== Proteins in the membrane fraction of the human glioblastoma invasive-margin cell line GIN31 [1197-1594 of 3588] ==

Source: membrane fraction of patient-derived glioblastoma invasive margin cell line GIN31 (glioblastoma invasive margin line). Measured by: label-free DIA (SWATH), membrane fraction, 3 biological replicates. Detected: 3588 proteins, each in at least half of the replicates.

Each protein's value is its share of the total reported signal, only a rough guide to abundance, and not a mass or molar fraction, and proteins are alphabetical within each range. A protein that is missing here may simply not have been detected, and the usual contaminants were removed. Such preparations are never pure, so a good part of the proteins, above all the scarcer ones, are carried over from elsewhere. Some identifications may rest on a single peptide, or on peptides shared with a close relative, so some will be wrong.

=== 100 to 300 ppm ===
gene	protein
ABCB7	Iron-sulfur clusters transporter ABCB7, mitochondrial
ABCC4	ATP-binding cassette sub-family C member 4
ACADM	Medium-chain specific acyl-CoA dehydrogenase, mitochondrial
ACTR1A	Alpha-centractin
ADH5	Alcohol dehydrogenase class-3
ALG1	Chitobiosyldiphosphodolichol beta-mannosyltransferase
ANO6	Anoctamin-6
ANTXR2	Anthrax toxin receptor 2
AP1G1	AP-1 complex subunit gamma-1
AP1M1	AP-1 complex subunit mu-1
AP2A2	AP-2 complex subunit alpha-2
APEH	Acylamino-acid-releasing enzyme
APOOL	MICOS complex subunit MIC27
APRT	Adenine phosphoribosyltransferase
ARL2	ADP-ribosylation factor-like protein 2
ARL6IP1	ADP-ribosylation factor-like protein 6-interacting protein 1
ARL8A	ADP-ribosylation factor-like protein 8A
ARMC1	Armadillo repeat-containing protein 1
ASCC3	Activating signal cointegrator 1 complex subunit 3
ATP11C	Phospholipid-transporting ATPase IG
ATP2C1	Calcium-transporting ATPase type 2C member 1
ATP6AP2	Renin receptor
ATP6V0D1	V-type proton ATPase subunit d 1
ATP6V1H	V-type proton ATPase subunit H
BCAT2	Branched-chain-amino-acid aminotransferase, mitochondrial
BLVRA	Biliverdin reductase A
BTF3	Transcription factor BTF3
CALM1/CALM2/CALM3	Calmodulin-1
CCDC71	Coiled-coil domain-containing protein 71
CCN2	CCN family member 2
CD55	Complement decay-accelerating factor
CDC42BPB	Serine/threonine-protein kinase MRCK beta
CDK1	Cyclin-dependent kinase 1
CDK5RAP3	CDK5 regulatory subunit-associated protein 3
CELF1	CUGBP Elav-like family member 1
CEPT1	Choline/ethanolaminephosphotransferase 1
CHLSN	Protein cholesin
CHMP4B	Charged multivesicular body protein 4b
CLIP2	CAP-Gly domain-containing linker protein 2
CLN5	Bis(monoacylglycero)phosphate synthase CLN5
CLPTM1L	Lipid scramblase CLPTM1L
CMPK1	UMP-CMP kinase
COPB1	Coatomer subunit beta
COPB2	Coatomer subunit beta'
COPS4	COP9 signalosome complex subunit 4
COX5B	Cytochrome c oxidase subunit 5B, mitochondrial
CPD	Carboxypeptidase D
CPOX	Oxygen-dependent coproporphyrinogen-III oxidase, mitochondrial
CRAT	Carnitine O-acetyltransferase
CRIP2	Cysteine-rich protein 2
CRKL	Crk-like protein
CSDE1	Cold shock domain-containing protein E1
CTSL	Procathepsin L
CUL5	Cullin-5
CYBRD1	Plasma membrane ascorbate-dependent reductase CYBRD1
DAGLB	Diacylglycerol lipase-beta
DBN1	Drebrin
DBT	Lipoamide acyltransferase component of branched-chain alpha-keto acid dehydrogenase complex, mitochondrial
DCTN2	Dynactin subunit 2
DDX21	Nucleolar RNA helicase 2
DECR2	Peroxisomal 2,4-dienoyl-CoA reductase [(3E)-enoyl-CoA-producing]
DEGS1	Sphingolipid delta(4)-desaturase DES1
DNAJA1	DnaJ homolog subfamily A member 1
DNAJA2	DnaJ homolog subfamily A member 2
DNAJB4	DnaJ homolog subfamily B member 4
DNAJC3	DnaJ homolog subfamily C member 3
DNAJC5	DnaJ homolog subfamily C member 5
DRG1	Developmentally-regulated GTP-binding protein 1
DYNLRB1	Dynein light chain roadblock-type 1
ECE1	Endothelin-converting enzyme 1
ECHDC1	Ethylmalonyl-CoA decarboxylase
ECI1	Enoyl-CoA delta isomerase 1, mitochondrial
EFR3A	Protein EFR3 homolog A
EIF1B/EIF1	Eukaryotic translation initiation factor 1b
EIF3A	Eukaryotic translation initiation factor 3 subunit A
EIF3E	Eukaryotic translation initiation factor 3 subunit E
EIF3F	Eukaryotic translation initiation factor 3 subunit F
EIF4B	Eukaryotic translation initiation factor 4B
ELMOD2	ELMO domain-containing protein 2
ELOVL1	Very long chain fatty acid elongase 1
EMC10	ER membrane protein complex subunit 10
EMC2	ER membrane protein complex subunit 2
EMC6	ER membrane protein complex subunit 6
ENG	Endoglin
EPHA5	Ephrin type-A receptor 5
EPHB4	Ephrin type-B receptor 4
ESD	S-formylglutathione hydrolase
FADS2	Acyl-CoA 6-desaturase
FAR1	Fatty acyl-CoA reductase 1
FDFT1	Squalene synthase
FEN1	Flap endonuclease 1
FKBP8	Peptidyl-prolyl cis-trans isomerase FKBP8
FLRT2	Leucine-rich repeat transmembrane protein FLRT2
FMNL3	Formin-like protein 3
FN1	Fibronectin
FNDC3B	Fibronectin type III domain-containing protein 3B
FUCA2	Plasma alpha-L-fucosidase
GCDH	Glutaryl-CoA dehydrogenase, mitochondrial
GLB1	Beta-galactosidase
GLT8D1	Glycosyltransferase 8 domain-containing protein 1
GNAQ	Guanine nucleotide-binding protein G(q) subunit alpha
GNPDA1	Glucosamine-6-phosphate deaminase 1
GOLGA4	Golgin subfamily A member 4
GOLT1B	Vesicle transport protein GOT1B
GPC1	Glypican-1
GPR89A/GPR89B	Golgi pH regulator A
GRB2	Growth factor receptor-bound protein 2
GRSF1	G-rich sequence factor 1
GSR	Glutathione reductase, mitochondrial
GUSB	Beta-glucuronidase
GYG1	Glycogenin-1
HARS1	Histidine--tRNA ligase, cytoplasmic
HCCS	Holocytochrome c-type synthase
HMGCL	Hydroxymethylglutaryl-CoA lyase, mitochondrial
HNRNPH3	Heterogeneous nuclear ribonucleoprotein H3
HP1BP3	Heterochromatin protein 1-binding protein 3
HSDL2	Hydroxysteroid dehydrogenase-like protein 2
HSPA14	Heat shock 70 kDa protein 14
HSPA4	Heat shock 70 kDa protein 4
IER3IP1	Immediate early response 3-interacting protein 1
IFITM3	Interferon-induced transmembrane protein 3
ILK	Scaffold protein ILK
IMPDH2	Inosine-5'-monophosphate dehydrogenase 2
IPO7	Importin-7
IQGAP3	Ras GTPase-activating-like protein IQGAP3
IVD	Isovaleryl-CoA dehydrogenase, mitochondrial
JAK1	Tyrosine-protein kinase JAK1
JAM3	Junctional adhesion molecule C
KARS1	Lysine--tRNA ligase
KPNA2	Importin subunit alpha-1
KRIT1	Krev interaction trapped protein 1
LAP3	Cytosol aminopeptidase
LARP4	La-related protein 4
LBR	Delta(14)-sterol reductase LBR
LGALS3BP	Galectin-3-binding protein
LIMS1	LIM and senescent cell antigen-like-containing domain protein 1
LMAN2L	VIP36-like protein
LMO7	LIM domain only protein 7
LNPK	Endoplasmic reticulum junction formation protein lunapark
LOXL1	Lysyl oxidase homolog 1
LRRC1	Leucine-rich repeat-containing protein 1
LRRC8A	Volume-regulated anion channel subunit LRRC8A
LTA4H	Leukotriene A-4 hydrolase
MAN1A1	Mannosyl-oligosaccharide 1,2-alpha-mannosidase IA
MAP4K4	Mitogen-activated protein kinase kinase kinase kinase 4
MARCKS	Myristoylated alanine-rich C-kinase substrate
MBLAC2	Acyl-coenzyme A thioesterase MBLAC2
MCAM	Cell surface glycoprotein MUC18
MPC2	Mitochondrial pyruvate carrier 2
MRPL11	Large ribosomal subunit protein uL11m
MRPL16	Large ribosomal subunit protein uL16m
MRPL3	Large ribosomal subunit protein uL3m
MRPL38	Large ribosomal subunit protein mL38
MRPL39	Large ribosomal subunit protein mL39
MRPL43	Large ribosomal subunit protein mL43
MRPL53	Large ribosomal subunit protein mL53
MRPL57	Large ribosomal subunit protein mL63
MRPS34	Small ribosomal subunit protein mS34
MTHFD1L	Monofunctional C1-tetrahydrofolate synthase, mitochondrial
NANS	N-acetylneuraminate-9-phosphate synthase
NAPA	Alpha-soluble NSF attachment protein
NDUFA12	NADH dehydrogenase [ubiquinone] 1 alpha subcomplex subunit 12
NDUFA9	NADH dehydrogenase [ubiquinone] 1 alpha subcomplex subunit 9, mitochondrial
NDUFAF3	NADH dehydrogenase [ubiquinone] 1 alpha subcomplex assembly factor 3
NDUFB10	NADH dehydrogenase [ubiquinone] 1 beta subcomplex subunit 10
NDUFB3	NADH dehydrogenase [ubiquinone] 1 beta subcomplex subunit 3
NDUFB4	NADH dehydrogenase [ubiquinone] 1 beta subcomplex subunit 4
NDUFS1	NADH-ubiquinone oxidoreductase 75 kDa subunit, mitochondrial
NDUFS4	NADH dehydrogenase [ubiquinone] iron-sulfur protein 4, mitochondrial
NDUFS8	NADH dehydrogenase [ubiquinone] iron-sulfur protein 8, mitochondrial
NDUFV1	NADH dehydrogenase [ubiquinone] flavoprotein 1, mitochondrial
NEK7	Serine/threonine-protein kinase Nek7
NENF	Neudesin
NMNAT1	Nicotinamide/nicotinic acid mononucleotide adenylyltransferase 1
NMT1	Glycylpeptide N-tetradecanoyltransferase 1
NSUN4	5-cytosine rRNA methyltransferase NSUN4
NT5DC3	5'-nucleotidase domain-containing protein 3
NUDC	Nuclear migration protein nudC
OCIAD1	OCIA domain-containing protein 1
OCIAD2	OCIA domain-containing protein 2
OSBPL8	Oxysterol-binding protein-related protein 8
PACSIN2	Protein kinase C and casein kinase substrate in neurons protein 2
PAICS	Bifunctional phosphoribosylaminoimidazole carboxylase/phosphoribosylaminoimidazole succinocarboxamide synthetase
PARVA	Alpha-parvin
PC	Pyruvate carboxylase, mitochondrial
PDCD6	Programmed cell death protein 6
PDLIM7	PDZ and LIM domain protein 7
PDP1	[Pyruvate dehydrogenase [acetyl-transferring]]-phosphatase 1, mitochondrial
PELO	Protein pelota homolog
PFKP	ATP-dependent 6-phosphofructokinase, platelet type
PLXNB2	Plexin-B2
PMPCA	Mitochondrial-processing peptidase subunit alpha
PNPLA6	Patatin-like phospholipase domain-containing protein 6
POGLUT3	Protein O-glucosyltransferase 3
POLD1	DNA polymerase delta catalytic subunit
POLRMT	DNA-directed RNA polymerase, mitochondrial
PPA1	Inorganic pyrophosphatase
PPFIBP1	Liprin-beta-1
PPIC	Peptidyl-prolyl cis-trans isomerase C
PPIF	Peptidyl-prolyl cis-trans isomerase F, mitochondrial
PPP1R13L	RelA-associated inhibitor
PPP2CB	Serine/threonine-protein phosphatase 2A catalytic subunit beta isoform
PRPS1	Ribose-phosphate pyrophosphokinase 1
PSMA2	Proteasome subunit alpha type-2
PSMA3	Proteasome subunit alpha type-3
PSMB1	Proteasome subunit beta type-1
PSMB2	Proteasome subunit beta type-2
PSMC3	26S proteasome regulatory subunit 6A
PSMD1	26S proteasome non-ATPase regulatory subunit 1
PSMD11	26S proteasome non-ATPase regulatory subunit 11
PSMD9	26S proteasome non-ATPase regulatory subunit 9
PTPRA	Receptor-type tyrosine-protein phosphatase alpha
PURA	Transcriptional activator protein Pur-alpha
PYGL	Glycogen phosphorylase, liver form
QPCTL	Glutaminyl-peptide cyclotransferase-like protein
QSOX1	Sulfhydryl oxidase 1
RAB11A	Ras-related protein Rab-11A
RAB22A	Ras-related protein Rab-22A
RAB3B	Ras-related protein Rab-3B
RAD23B	UV excision repair protein RAD23 homolog B
RAP2C	Ras-related protein Rap-2c
RBBP7	Histone-binding protein RBBP7
RDH11	Retinol dehydrogenase 11
REXO2	Oligoribonuclease, mitochondrial
RTRAF	RNA transcription, translation and transport factor protein
RUVBL1	RuvB-like 1
SARS1	Serine--tRNA ligase, cytoplasmic
SCFD1	Sec1 family domain-containing protein 1
SCFD2	Sec1 family domain-containing protein 2
SCO1	Protein SCO1 homolog, mitochondrial
SCRN1	Secernin-1
SEC24D	Protein transport protein Sec24D
SEL1L	Protein sel-1 homolog 1
SERINC1	Serine incorporator 1
SERPINB6	Serpin B6
SFXN1	Sideroflexin-1
SH3GL1	Endophilin-A2
SH3GLB1	Endophilin-B1
SH3PXD2B	SH3 and PX domain-containing protein 2B
SHC1	SHC-transforming protein 1
SIGMAR1	Sigma non-opioid intracellular receptor 1
SKIC3	Superkiller complex protein 3
SKIC8	Superkiller complex protein 8
SLC1A5	Neutral amino acid transporter B(0)
SLC20A2	Sodium-dependent phosphate transporter 2
SLC25A10	Mitochondrial dicarboxylate carrier
SLC25A22	Mitochondrial glutamate carrier 1
SLC30A1	Proton-coupled zinc antiporter SLC30A1
SMC2	Structural maintenance of chromosomes protein 2
SNAP23	Synaptosomal-associated protein 23
SNRPE	Small nuclear ribonucleoprotein E
SPECC1	Cytospin-B
SPECC1L	Cytospin-A
SPTLC3	Serine palmitoyltransferase 3
SRPRA	Signal recognition particle receptor subunit alpha
STEAP2	Metalloreductase STEAP2
STOML2	Stomatin-like protein 2, mitochondrial
STUB1	E3 ubiquitin-protein ligase CHIP
STXBP1	Syntaxin-binding protein 1
SUB1	Activated RNA polymerase II transcriptional coactivator p15
SUCLG2	Succinate--CoA ligase [GDP-forming] subunit beta, mitochondrial
SYVN1	E3 ubiquitin-protein ligase synoviolin
TAP1	Antigen peptide transporter 1
TARDBP	TAR DNA-binding protein 43
TAX1BP1	Tax1-binding protein 1
TAX1BP3	Tax1-binding protein 3
TBRG4	FAST kinase domain-containing protein 4
TCERG1	Transcription elongation regulator 1
TENM2	Teneurin-2
TENM3	Teneurin-3
TJP1	Tight junction protein 1
TLN2	Talin-2
TM9SF1	Transmembrane 9 superfamily member 1
TMED1	Transmembrane emp24 domain-containing protein 1
TMEM14C	Transmembrane protein 14C
TMEM214	Transmembrane protein 214
TNPO1	Transportin-1
TOR1A	Torsin-1A
TRIM25	E3 ubiquitin/ISG15 ligase TRIM25
TRIP11	Thyroid receptor-interacting protein 11
TSFM	Elongation factor Ts, mitochondrial
TSG101	Tumor susceptibility gene 101 protein
TUBB2A	Tubulin beta-2A chain
TUBGCP2	Gamma-tubulin complex component 2
TUBGCP3	Gamma-tubulin complex component 3
TXNDC15	Thioredoxin domain-containing protein 15
TXNDC17	Thioredoxin domain-containing protein 17
U2AF2	Splicing factor U2AF 65 kDa subunit
UBE2M	NEDD8-conjugating enzyme Ubc12
UBE2N	Ubiquitin-conjugating enzyme E2 N
UPP1	Uridine phosphorylase 1
USP10	Ubiquitin carboxyl-terminal hydrolase 10
USP9X	Ubiquitin carboxyl-terminal hydrolase 9X
VAMP7	Vesicle-associated membrane protein 7
VCAN	Versican core protein
VKORC1	Vitamin K epoxide reductase complex subunit 1
VPS16	Vacuolar protein sorting-associated protein 16 homolog
VTI1B	Vesicle transport through interaction with t-SNAREs homolog 1B
VWA8	von Willebrand factor A domain-containing protein 8
WDFY1	WD repeat and FYVE domain-containing protein 1
YARS1	Tyrosine--tRNA ligase, cytoplasmic
YME1L1	ATP-dependent zinc metalloprotease YME1L1

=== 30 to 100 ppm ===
gene	protein name
AARS1	Alanine--tRNA ligase, cytoplasmic
AASS	Alpha-aminoadipic semialdehyde synthase, mitochondrial
ACOT13	Acyl-coenzyme A thioesterase 13
AFG3L2	Mitochondrial inner membrane m-AAA protease component AFG3L2
AGFG1	Arf-GAP domain and FG repeat-containing protein 1
AKR7A2	Aflatoxin B1 aldehyde reductase member 2
APEX1	DNA repair nuclease/redox regulator APEX1
ARFIP1	Arfaptin-1
ARMCX3	Armadillo repeat-containing X-linked protein 3
ATP9A	Probable phospholipid-transporting ATPase IIA
BNIP1	Vesicle transport protein SEC20
BUB3	Mitotic checkpoint protein BUB3
CD109	CD109 antigen
CNN1	Calponin-1
COL4A1	Collagen alpha-1(IV) chain
CUL1	Cullin-1
DIAPH1	Protein diaphanous homolog 1
DNAJA3	DnaJ homolog subfamily A member 3, mitochondrial
DPY19L1	Protein C-mannosyl-transferase DPY19L1
DPYSL3	Dihydropyrimidinase-related protein 3
EMD	Emerin
ERGIC3	Endoplasmic reticulum-Golgi intermediate compartment protein 3
ETHE1	Persulfide dioxygenase ETHE1, mitochondrial
FAM162A	Protein FAM162A
FITM2	Acyl-coenzyme A diphosphatase FITM2
FKBP11	Peptidyl-prolyl cis-trans isomerase FKBP11
FKBP4	Peptidyl-prolyl cis-trans isomerase FKBP4
FMR1	Fragile X messenger ribonucleoprotein 1
FUBP1	Far upstream element-binding protein 1
GOLGA7	Golgin subfamily A member 7
HIBCH	3-hydroxyisobutyryl-CoA hydrolase, mitochondrial
HPRT1	Hypoxanthine-guanine phosphoribosyltransferase
IARS1	Isoleucine--tRNA ligase, cytoplasmic
LACTB	Serine beta-lactamase-like protein LACTB, mitochondrial
LPCAT1	Lysophosphatidylcholine acyltransferase 1
LRRC57	Leucine-rich repeat-containing protein 57
MAP2K1	Dual specificity mitogen-activated protein kinase kinase 1
MGAT2	Alpha-1,6-mannosyl-glycoprotein 2-beta-N-acetylglucosaminyltransferase
MRPL20	Large ribosomal subunit protein bL20m
MRPL22	Large ribosomal subunit protein uL22m
MRPL23	Large ribosomal subunit protein uL23m
MRPL27	Large ribosomal subunit protein bL27m
MRPL28	Large ribosomal subunit protein bL28m
MRPL37	Large ribosomal subunit protein mL37
MRPS17	Small ribosomal subunit protein uS17m
MYO1B	Unconventional myosin-Ib
NAXE	NAD(P)H-hydrate epimerase
NDC1	Nucleoporin NDC1
NDRG3	Protein NDRG3
NDUFA2	NADH dehydrogenase [ubiquinone] 1 alpha subcomplex subunit 2
NDUFA8	NADH dehydrogenase [ubiquinone] 1 alpha subcomplex subunit 8
NEXN	Nexilin
NRDC	Nardilysin
NTM	Neurotrimin
NUTF2	Nuclear transport factor 2
P3H3	Prolyl 3-hydroxylase 3
PAFAH1B3	Platelet-activating factor acetylhydrolase IB subunit alpha1
PARP1	Poly [ADP-ribose] polymerase 1
PDIA5	Protein disulfide-isomerase A5
PEPD	Xaa-Pro dipeptidase
PGM1	Phosphoglucomutase-1
PIP4P2	Type 2 phosphatidylinositol 4,5-bisphosphate 4-phosphatase
PITRM1	Presequence protease, mitochondrial
PLSCR1	Phospholipid scramblase 1
PNPLA8	Calcium-independent phospholipase A2-gamma
PRC1	Protein regulator of cytokinesis 1
PSEN1	Presenilin-1
PSMA6	Proteasome subunit alpha type-6
PSMD2	26S proteasome non-ATPase regulatory subunit 2
PSPC1	Paraspeckle component 1
RANGAP1	Ran GTPase-activating protein 1
RARS2	Probable arginine--tRNA ligase, mitochondrial
SERF2	Small EDRK-rich factor 2
SH3BP4	SH3 domain-binding protein 4
SLC25A4	ADP/ATP translocase 1
SLC7A5	Large neutral amino acids transporter small subunit 1
SRSF7	Serine/arginine-rich splicing factor 7
TAP2	Antigen peptide transporter 2
TARS1	Threonine--tRNA ligase 1, cytoplasmic
TEX264	Testis-expressed protein 264
TGFBI	Transforming growth factor-beta-induced protein ig-h3
TIMM13	Mitochondrial import inner membrane translocase subunit Tim13
TMBIM6	Bax inhibitor 1
TMEM181	Transmembrane protein 181
TMEM230	Transmembrane protein 230
TMOD3	Tropomodulin-3
TMTC3	Protein O-mannosyl-transferase TMTC3
TNS3	Tensin-3
TRIM28	Transcription intermediary factor 1-beta
TUBG1	Tubulin gamma-1 chain
UBXN6	UBX domain-containing protein 6
UQCRB	Cytochrome b-c1 complex subunit 7
VAMP5	Vesicle-associated membrane protein 5
VBP1	Prefoldin subunit 3
YBX3	Y-box-binding protein 3
ZW10	Centromere/kinetochore protein zw10 homolog